**MBD3 – Methyl-CpG binding domain protein 3, Chlorocebus sabaeus**

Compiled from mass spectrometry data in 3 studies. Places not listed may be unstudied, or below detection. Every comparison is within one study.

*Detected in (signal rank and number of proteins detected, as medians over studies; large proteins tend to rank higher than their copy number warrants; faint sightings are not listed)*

Vero E6 cells (Chlorocebus sabaeus with Severe acute respiratory syndrome coronavirus 2) | no. 1900 of 5200 (2 studies, 1700 to 2000)
COS-7 cells | no. 2400 of 7900 (1 study)
Vero E6 cells | no. 2000 of 5100 (2 studies, 1600 to 2500)